Equus caballus PNPT1, polyribonucleotide nucleotidyltransferase 1

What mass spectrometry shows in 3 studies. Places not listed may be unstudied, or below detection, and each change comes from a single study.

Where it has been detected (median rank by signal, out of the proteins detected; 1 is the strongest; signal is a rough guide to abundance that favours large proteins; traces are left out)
  right ventricle	#880 of 4600 (1 study)
  left ventricle	#970 of 3600 (2 studies, 880 to 1100)
  right atrium	#1100 of 3900 (2 studies, 1000 to 1100)
  left atrium	#1000 of 3100 (3 studies, 860 to 1200)